Title: Transmembrane prolyl 4-hydroxylase (P4htm) in Mus musculus [Q8BG58]

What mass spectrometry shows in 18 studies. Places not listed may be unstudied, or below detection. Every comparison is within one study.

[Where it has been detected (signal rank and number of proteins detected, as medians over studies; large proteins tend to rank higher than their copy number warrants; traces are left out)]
forebrain excitatory neurons; #2200 of 4700 (1 study)
stomach; #2900 of 7100 (1 study)
Purkinje cells; #1800 of 2600 (1 study)
dorsal root ganglion; #3700 of 8800 (2 studies, 3600 to 3700)
hippocampus; #4300 of 7700 (3 studies, 4000 to 4900)
retina; #4300 of 7300 (3 studies, 2600 to 4300)
cortical neurons; #5100 of 8600 (1 study)
thalamus; #5100 of 8800 (1 study)
brain; #5600 of 9400 (3 studies, 3500 to 6500)

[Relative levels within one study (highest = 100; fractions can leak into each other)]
heart 100, stomach 28, skeletal muscle 28, brain 21, down to lung 19
dorsal root ganglion 100, dorsal spinal cord 56, sciatic nerve 38

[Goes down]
cyclopiazonic acid (36 h) vs untreated [cranial motor neurons induced from mouse embryonic stem cells]: 1.4-fold (n=2)
32 °C vs 37 °C, both in 350 mOsm/l medium [quiescent primary lung fibroblasts from mice, grown to confluence in culture]: 1.4-fold (n=2)
early diplotene vs late pachytene spermatocytes [sorted male germ cells from mouse testis]: 2-fold (n=3)

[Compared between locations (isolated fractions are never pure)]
dorsal spinal cord vs dorsal root ganglia [Mus musculus]: 1.8-fold lower (n=6)